Copper exposure for two days versus untreated Cupriavidus metallidurans CH34 in mineral water

Cupriavidus metallidurans CH34, a model organism for bacterial heavy-metal resistance, was held in filtered mineral water with or without low copper for two days. Sublethal copper drives this bacterium into a viable-but-nonculturable state, from which it recovers culturability spontaneously over the following days. Copper-exposed cells are therefore in a different physiological state from the controls, not just responding to the metal.

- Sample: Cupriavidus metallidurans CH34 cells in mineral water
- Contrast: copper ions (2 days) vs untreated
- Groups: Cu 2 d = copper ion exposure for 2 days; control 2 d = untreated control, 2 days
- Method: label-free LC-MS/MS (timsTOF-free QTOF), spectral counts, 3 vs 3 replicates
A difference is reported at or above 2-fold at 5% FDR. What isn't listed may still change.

Of 2428 proteins compared, 114 were higher and 82 lower in “Cu 2 d” than in “control 2 d”.

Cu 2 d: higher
Gene	Name	Fold
aceA	Isocitrase	74x
pilL2	Histidine kinase	44x
thiC	Phosphomethylpyrimidine synthase	33x
Rmet_4575	Acyl-CoA dehydrogenase-like protein	26x
Rmet_2155	Cytochrome c family protein	20x
ggt	Glutathione hydrolase proenzyme	20x
phaP	Phasin (PHA-granule associated protein)	20x
hoxX	Hydrogenase maturation factor hoxX	16x
Rmet_5989	Cytochrome c, mono-and diheme variants	14x
hoxW	((NiFe) hydrogenase C-terminal protease)	14x
phaC3	Poly-beta-hydroxybutyrate (PHB) polymerase / polyhydroxyalkanoic acid (PHA) synthase	14x
Rmet_0802	Putative ABC-type transporter glycine betaine/L-proline transporter, ATPase subunit, ATPase component: QAT family	14x
pilB	Type IV pilus assembly protein PilB	13x
Rmet_0077	Ferritin-like domain-containing protein	12x
rpmJ	Large ribosomal subunit protein bL36	12x
Rmet_1644	Metallo-beta-lactamase-like protein	11x
cysN	Sulfate adenylyltransferase	11x
aldB	Aldehyde dehydrogenase 2 (ACDH-II)	10x
Rmet_0465	DNA-binding response regulator in two-component regulatory system with Rmet_0464	10x
gst	Glutathione S-transferase enzyme with thioredoxin-like domain protein	8.5x
Rmet_6080	Uncharacterized protein	8.2x
hmzS	Putative Signal transduction histidine kinase	8x
Rmet_0896	Transcription regulator protein	7.9x
Rmet_5338	Putative lipoprotein	7.7x
garL	Alpha-dehydro-beta-deoxy-D-glucarate aldolase	7.7x
ompP2	Outer membrane protein (Porin involved in diffusion of small hydrophilic molecules)	6.9x
cfa	Cyclopropane-fatty-acyl-phospholipid synthase	6.8x
exbB1	Biopolymer transport exbB protein MotA/TolQ/ExbB proton channel	6.2x
Rmet_4574	Acyl-CoA dehydrogenase protein	5.9x
oxc	Thiamine pyrophosphate enzyme-like TPP binding region	5.8x
phnW	2-aminoethylphosphonate--pyruvate transaminase	5.8x
Rmet_5788	DSBA oxidoreductase	5.7x
era	GTPase Era	5.5x
metE	5-methyltetrahydropteroyltriglutamate--homocysteine methyltransferase	5.5x
phnD	Phosphonate/organophosphate ester transporter subunit periplasmic binding component of ABC superfamily	5.5x
Rmet_3470	Enoyl-CoA hydratase/isomerase	5.4x
Rmet_0121	Beta-lactamase-like protein	5.1x
ispG	4-hydroxy-3-methylbut-2-en-1-yl diphosphate synthase (flavodoxin)	5x
Rmet_4387	Monooxygenase, FAD-binding:FAD dependent oxidoreductase:Tryptophan halogenase	5x
Rmet_2452	Ferredoxin--NADP reductase 2	4.9x
gabD	Succinate-semialdehyde dehydrogenase	4.8x
Rmet_4745	Short-chain dehydrogenase/reductase SDR	4.8x
gstN	Glutathione s-transferase protein	4.7x
Rmet_6076	Uncharacterized protein	4.6x
Rmet_0109	2-hydroxychromene-2-carboxylate isomerase	4.4x
serC	Phosphoserine aminotransferase	4.2x
Rmet_1575	Putative transporter fused subunits of ABC superfamily: ATP-binding components	4.2x
Rmet_0386	3-hydroxyacyl-CoA dehydrogenase	4x
rpoX	Sigma 54 modulation protein, ribosome-associated	4x
Rmet_3208	Putative saccharopine dehydrogenase (NADP+,L-glutamate-forming)	4x
pilC	Type IV pilus assembly protein PilC	3.9x
Rmet_2547	2OG-FeII_Oxy_3 domain-containing protein	3.9x
Rmet_0564	DUF3141 domain-containing protein	3.8x
hypD2	Hydrogenase maturation factor	3.7x
ydhD	Glutaredoxin	3.7x
Rmet_5433	Short-chain alcohol dehydrogenase/3-hydroxy-2-methylbutyryl-CoA dehydrogenase	3.6x
minE	Cell division topological specificity factor	3.6x
dnaB	Replicative DNA helicase	3.6x
fadA	Acetyl-CoA C-acyltransferase	3.5x
dsbD	Thiol:disulfide interchange protein DsbD	3.5x
Rmet_3902	Putative short-chain dehydrogenase	3.5x
aptA	Beta-alanine-pyruvate aminotransferase	3.4x
metK	S-adenosylmethionine synthase	3.3x
Rmet_2966	Response regulator containing an atypical phosphorylation pocket	3.3x
katA	Catalase	3.2x
Rmet_3283	ResB-like cytochrome c maturation protein	3.2x
acnB	Aconitate hydratase B	3.2x
pckG	Phosphoenolpyruvate carboxykinase	3.1x
Rmet_3906	SpoVR family protein	3.1x
bioA	Adenosylmethionine-8-amino-7-oxononanoate aminotransferase	3.1x
bioB	Biotin synthase	3x
glmU	Bifunctional protein GlmU	2.9x
Rmet_3070	Outer membrane lipoprotein	2.9x
der	GTPase Der	2.9x
purU	Formyltetrahydrofolate deformylase	2.9x
proB	Glutamate 5-kinase	2.9x
ftsK	DNA segregation ATPase ftsk/spoIIIE protein	2.8x
accA	Acetyl-coenzyme A carboxylase carboxyl transferase subunit alpha	2.7x
gdhA	Glutamate dehydrogenase	2.7x
edd	Phosphogluconate dehydratase	2.6x
Rmet_0372	Import inner membrane translocase, subunit Tim44	2.6x
pstS	Phosphate-binding protein PstS	2.5x
cbbG1	Glyceraldehyde-3-phosphate dehydrogenase	2.3x
Rmet_1873	Putative amidase	2.3x
rfaE	Fused heptose 7-phosphate kinase heptose 1-phosphate adenyltransferase	2.2x
aroA	3-phosphoshikimate 1-carboxyvinyltransferase	2.2x
pilA	Type IV pilus structural subunit PilA	2.1x
hslU	ATP-dependent protease ATPase subunit HslU	2.1x
clpA	ATPase and specificity subunit of ClpA-ClpP ATP-dependent serine protease, chaperone activity	2.1x
hisC	Histidinol-phosphate aminotransferase	2.1x
rplI	Large ribosomal subunit protein bL9	2.1x
Rmet_0310	Putative intracellular protease/amidase/DJ-1/PfpI family	2x
fbp2	Fructose-1,6-bisphosphatase class 1 2	2x
kdsD2	D-arabinose 5-phosphate isomerase	2x

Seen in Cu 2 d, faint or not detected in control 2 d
Symbol	Name	Replicates detected
pilJ	Type IV pilus transmembrane protein PilJ	3/3
pilU	PilU, Type IV pilus twitching motility protein	3/3
Rmet_3153	ABC-type branched-chain amino acid transport system, periplasmic component	3/3
Rmet_4362	ATP-grasp domain-containing protein	3/3
silA	SilA, pump of the three components proton antiporter cation efflux system involved in silver, copper resistance	3/3
phaZ1	Intracellular poly(3-hydroxybutyrate) depolymerase	3/3
copH	CopH involved in Cu(II)/Cu(I) resistance (CzcE-like protein) up with Mn	3/3
czcE	CzcE, involved in Cd(II), Zn(II), Co(II) resistance	3/3
catA	Catechol 1,2-dioxygenase	3/3
Rmet_0801	Putative glycine betaine/carnitine/choline ABC transporter, permease component: QAT family	3/3
Rmet_3896	Thiamine pyrophosphate(TPP)-requiring enzyme	3/3
Rmet_5337	Putative lipoprotein	3/3
Rmet_5877	Putative branched-chain amino acid ABC transporter, periplasmic component	3/3
uspA4	Universal stress protein, UspA family	3/3
Rmet_0853	Serine/threonine protein phosphatase	3/3
yhgF	Putative RNA-binding transcription accessory protein	3/3
hmzR	Two component heavy metal response transcriptional DNA binding regulator, winged helix family	3/3
Rmet_5004	Antibiotic biosynthesis monooxygenase	3/3
pilH	Type IV pilus response regulator PilH	3/3
Rmet_0664	TPM_phosphatase domain-containing protein	3/3

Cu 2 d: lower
Symbol	Description	Fold
Rmet_0690	Putative amino-acid-binding periplasmic abc transporter protein	14x
Rmet_3513	ABC-type transporter, periplasmic component	13x
Rmet_2016	Uncharacterized protein	12x
soxZ	Sulfur oxidation protein (SoxZ)	12x
rhsA	Rhs-related transmembrane protein	11x
rseA	Anti-sigma factor, negative regulator of sigma24 activity	11x
Rmet_0214	Long-chain-fatty-acid--CoA ligase (Long-chain acyl-CoA synthetase)	11x
coxS	Putative carbon monoxide dehydrogenase, 2Fe-2S iron-sulfur small subunit	9.6x
Rmet_5405	DUF2092 domain-containing protein	8.4x
Rmet_4006	Uncharacterized protein	8.1x
Rmet_0218	ABC-type transporter, periplasmic component: HAAT family	8.1x
fdhA	Formate dehydrogenase alpha subunit (Fe4S4 domain)	7.6x
Rmet_4688	Uncharacterized protein	7.3x
Rmet_1696	DUF2950 domain-containing protein	6.6x
rpoR	RNA polymerase sigma R factor (ECF)	6.6x
glnG	DNA-binding transcriptional regulator NtrC	6.1x
pilP	Type IV pilus assembly protein PilP	6x
Rmet_1709	AI-2E family transporter	5.9x
bugT	Extra-cytoplasmic solute receptor	5.5x
gdhB	Glutamate dehydrogenase	5.1x
Rmet_4200	Lipoprotein	4.9x
Rmet_5000	DUF1254 domain-containing protein	4.7x
glcF	Glycolate oxidase iron-sulfur subunit	4.6x
sco2	Cytochrome oxidase assembly protein, Sco1/SenC family	4.2x
grpE	Protein GrpE	4x
tctC	Periplasmic tricarboxylate binding receptor (TctC)	4x
ribD	Riboflavin biosynthesis protein RibD	4x
Rmet_1594	DoxX family protein	3.9x
Rmet_0339	Monooxygenase, FAD-binding:FAD dependent oxidoreductase	3.9x
nadE	Glutamine-dependent NAD(+) synthetase	3.8x
Rmet_4747	CREA signal peptide protein	3.8x
Rmet_0137	Copper chaperone PCu(A)C	3.5x
Rmet_1595	DUF4136 domain-containing protein	3.5x
putA	Bifunctional protein PutA	3.5x
Rmet_0687	Probable lipoprotein transmembrane putative exported protein	3.4x
Rmet_1207	4Fe-4S ferredoxin, iron-sulfur binding protein	3.2x
Rmet_1183	Conserved hypothetical signal peptide protein	3.2x
Rmet_6396	Uncharacterized protein	3.1x
Rmet_5012	Cupin_2 domain-containing protein	3.1x
Rmet_5779	Uncharacterized protein	3x
Rmet_3380	Ca2+ sensor (EF-Hand superfamily)	3x
Rmet_1868	Peptidyl-prolyl cis-trans isomerase	3x
Rmet_4870	Glutamate carboxypeptidase, metallopeptidase	3x
dat	D-amino-acid transaminase, aminotransferase class IV ( D-alanine transaminase)	2.9x
Rmet_1704	Gly-zipper_YMGG domain-containing protein	2.9x
csp	Cold-shock DNA-binding protein family	2.9x
yidC	Membrane protein insertase YidC	2.9x
Rmet_1707	PPK2 domain-containing protein	2.8x
dfp	Coenzyme A biosynthesis bifunctional protein CoaBC	2.8x
rseB	Anti-sigma factor, negative regulator of sigma24 activity	2.8x
Rmet_3815	L,D-TPase catalytic domain-containing protein	2.7x
Rmet_4898	Putative patatin-like phospholipase	2.7x
betA2	Choline dehydrogenase, a flavoprotein	2.6x
moeA	Molybdopterin molybdenumtransferase	2.6x
Rmet_4782	Putative aldo/keto reductase, oxydireductase	2.5x
polA	DNA polymerase I	2.5x
Rmet_2373	Uncharacterized protein	2.5x
Rmet_1418	Regulator RcnB of Ni and Co efflux	2.4x
Rmet_0024	Carboxypeptidase G2 (CPDG2)	2.3x
bcp	Thioredoxin peroxidase	2.3x
Rmet_4756	17kDa_Anti_2 domain-containing protein	2.3x
livK1	Leucine/isoleucine/valine transporter subunit, periplasmic-binding component of ABC superfamily	2.3x
ttg2	Putative toluene tolerance family protein	2.2x
Rmet_1600	NAD(P)/FAD-dependent oxidoreductase	2.1x
Rmet_0819	Putative acyl-CoA transferase/carnitine dehydratase	2.1x
hemY	Uncharacterized enzyme of heme biosynthesis	2.1x
coxL	Putative carbon-monoxide dehydrogenase, large subunt	2.1x
upp	Uracil phosphoribosyltransferase	2.1x
pal	Peptidoglycan-associated protein	2.1x
oxyR	Oxidative stress-inducible genes activator	2x

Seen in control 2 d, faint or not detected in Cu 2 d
Symbol	Protein name	Replicates detected
Rmet_4584	Amino acid ABC transporter permease	3/3
Rmet_0980	Lipoprotein transmembrane	3/3
paaK	Phenylacetate--CoA ligase	3/3
Rmet_3424	Cytochrome c551/c552 h16_A3570	3/3
Rmet_5355	DUF2950 domain-containing protein	3/3
Rmet_0147	Peptidase family M48	3/3
mmfD	Secreted protein (Tn6048)	3/3
Rmet_4944	BON domain-containing protein	3/3
Rmet_5406	Uncharacterized protein	3/3
livF8	Leucine/isoleucine/valine transporter subunit, ATP-binding component of ABC superfamily	3/3
Rmet_5620	Uncharacterized protein	3/3
erpA	Putative iron-sulfur cluster insertion protein ErpA	3/3

Isocitrate lyase shows the largest measured fold increase among proteins quantified in both conditions, and enzymes of polyhydroxybutyrate handling rise with it: phasin, the PHB polymerase PhaC3, and the depolymerase PhaZ1, which is detected only with copper. Several type IV pilus proteins (PilB, PilC, PilJ, PilU, PilH) and the copper- and metal-resistance proteins CopH and CzcE appear or rise. The differences mix the direct response to copper with the broader shift between dormancy and recovery.